## Rattus norvegicus Dapk1 (Death-associated protein kinase 1)

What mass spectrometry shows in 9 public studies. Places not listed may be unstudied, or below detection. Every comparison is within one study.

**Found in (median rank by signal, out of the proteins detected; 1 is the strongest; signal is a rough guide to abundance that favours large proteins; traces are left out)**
astrocytes | no. 1700 of 3700 (1 study)
cortical neurons | no. 2400 of 4700 (1 study)
hippocampus | no. 3500 of 8000 (3 studies, 1300 to 5400)
frontal cortex | no. 3900 of 6700 (1 study)
heart primordium | no. 4800 of 7200 (1 study)
INS-1E cells | no. 6400 of 10000 (1 study)

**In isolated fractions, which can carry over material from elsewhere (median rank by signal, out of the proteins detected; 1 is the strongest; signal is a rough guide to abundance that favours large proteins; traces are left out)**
INS-1E cells, nucleus | no. 1600 of 9300 (1 study)

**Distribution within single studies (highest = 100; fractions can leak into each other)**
fractions of INS-1E cells: nucleus 100, whole 5, cytoplasm 2, membranes 2

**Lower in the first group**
angiotumoroid (tumor cells plus microvascular fragments) vs microvascular fragment spheroid, in angiotumoroids of primary rat breast tumor cells co-cultured with adipose-derived microvascular fragments in low-attachment culture vs spheroids of rat adipose-derived microvascular fragments grown in low-attachment culture: 2× (n=4)

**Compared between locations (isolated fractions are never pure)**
nucleus vs total lysate, in Rattus norvegicus INS-1E cells: 16× higher (n=3)